ZNF708 (Zinc finger protein 708) in Homo sapiens [P17019]

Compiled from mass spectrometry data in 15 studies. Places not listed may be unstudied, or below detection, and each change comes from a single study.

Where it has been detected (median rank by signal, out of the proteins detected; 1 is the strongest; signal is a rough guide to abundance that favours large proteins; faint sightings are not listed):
NCI-H660 cells	#3800 of 9500 (1 study)
proximal tubular epithelial cells	#4400 of 6400 (1 study)
LNCaP cells	#5200 of 8800 (1 study)
hESC-derived organoids	#4700 of 7200 (1 study)
induced pluripotent stem cells	#5400 of 8000 (1 study)
prostate cancer cells	#6700 of 9600 (1 study)
1321N1 cells	#7300 of 11000 (1 study)
Merkel cell carcinoma xenograft tumor (Homo sapiens with Mus musculus)	#7300 of 11000 (1 study)

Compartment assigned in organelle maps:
nucleus	iNeurons

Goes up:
human ALL-SIL T-cell acute lymphoblastic leukemia cells; triciribine (6 h) vs DMSO (6 h): 1.3× (n=4)
human HCT116 cells with auxin-inducible degron-tagged UPF1; auxin-induced UPF1 depletion (6 h) vs DMSO: 2× (n=4)
human KOLF2.1J iPSCs differentiated into neurons in culture; day 10 of neuronal differentiation vs undifferentiated iPSCs: 54× (n=5)
human Ff-I01 iPSCs differentiated into hepatocyte-like cells in 2D culture; day 7 of differentiation vs day 0 iPSCs: 1.9× (n=3)
human Ff-I01 iPSCs differentiated into hepatocyte-like cells in 2D culture; day 9 of differentiation vs day 0 iPSCs: 2.4× (n=3)
human Ff-I01 iPSCs differentiated into hepatocyte-like cells in 2D culture; day 11 of differentiation vs day 0 iPSCs: 2.9× (n=3)
human Ff-I01 iPSCs differentiated into hepatocyte-like cells in 2D culture; day 13 of differentiation vs day 0 iPSCs: 1.6× (n=3)

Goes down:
human HCT116 cells with auxin-inducible degron-tagged UPF1; auxin-induced UPF1 depletion (24 h) vs DMSO: 1.7× (n=4)
human PC3 cells; compound T (48 h) vs DMSO: 3.4× (n=3)
human SW1222 colorectal cancer cells; acidic pH 6.4 vs pH 7.4, both in hypoxia: 1.8× (n=3)

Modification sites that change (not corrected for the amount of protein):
S544 phosphorylation (P17019): human pancreatic ductal adenocarcinoma cells; copanlisib (24 h) vs vehicle control (24 h): 1.8× lower (n=3)
S544 phosphorylation (P17019): human pancreatic ductal adenocarcinoma cells; copanlisib plus subasumstat (24 h) vs vehicle control (24 h): 1.5× lower (n=3)
S544 phosphorylation (P17019): human pluripotent stem cells differentiating into cerebral organoids; 8 days vs 0 min of differentiation: 1.6× lower (n=4)